## NDUFA6 NADH dehydrogenase [ubiquinone] 1 alpha subcomplex subunit 6, Macaca fascicularis [A0A2K5WXL0]

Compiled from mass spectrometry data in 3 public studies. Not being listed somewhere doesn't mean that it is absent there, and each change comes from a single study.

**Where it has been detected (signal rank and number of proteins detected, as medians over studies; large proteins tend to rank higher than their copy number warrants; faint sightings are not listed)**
* cerebral cortex; rank 800 of 5300 (1 study)
* spinal cord; rank 930 of 5200 (1 study)
* liver; rank 1400 of 4300 (1 study)

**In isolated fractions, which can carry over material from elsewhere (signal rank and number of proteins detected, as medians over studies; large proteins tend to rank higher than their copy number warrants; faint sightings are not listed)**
* cerebral cortex, synaptosomes; rank 510 of 7900 (1 study)